Title: CDPK-related kinase 1 (CRK1), Arabidopsis thaliana

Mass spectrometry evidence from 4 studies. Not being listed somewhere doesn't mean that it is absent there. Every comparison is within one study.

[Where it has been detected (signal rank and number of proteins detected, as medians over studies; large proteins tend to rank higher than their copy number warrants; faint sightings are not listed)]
seedling  #4000 of 5800 (1 study)

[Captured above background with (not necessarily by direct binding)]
TurboID-YFP-LTI6b pull-down vs no-bait background control, in Col-0, in streptavidin pull-downs from 5-day-old Arabidopsis thaliana whole seedlings: quantified only in Col-0 LTI6b bait (n=3)
TurboID-YFP-LTI6b pull-down vs untagged Col-0 background, in streptavidin pull-downs from biotin-treated Col-0 seedlings expressing TurboID-YFP-LTI6b vs streptavidin pull-downs from biotin-treated Col-0 seedlings without TurboID construct: quantified only in LTI6b in Col-0 (n=3)
TurboID-YFP-LTI6b pull-down vs untagged rhm1-1 background, in streptavidin pull-downs from biotin-treated rhm1-1 mutant seedlings expressing TurboID-YFP-LTI6b vs streptavidin pull-downs from biotin-treated rhm1-1 mutant seedlings without TurboID construct: quantified only in LTI6b in rhm1-1 (n=3)
TurboID-ROP6 pull-down vs TurboID-YFP alone, both mock-treated, in streptavidin pull-downs from 7-day-old Arabidopsis thaliana seedlings expressing TurboID-Venus-ROP6 vs streptavidin pull-downs from 7-day-old Arabidopsis thaliana seedlings expressing TurboID-YFP: quantified only in ROP6 mock (n=3)
NRL5-miniTurbo pull-down vs promoter-only YFP-miniTurbo, both on control plates, in miniTurbo proximity-labelling pull-downs from Arabidopsis thaliana seedlings: 5.9x (n=6)
NRL5 P335L-miniTurbo pull-down vs promoter-only YFP-miniTurbo, both on control plates, in miniTurbo proximity-labelling pull-downs from Arabidopsis thaliana seedlings: 4.2x (n=6)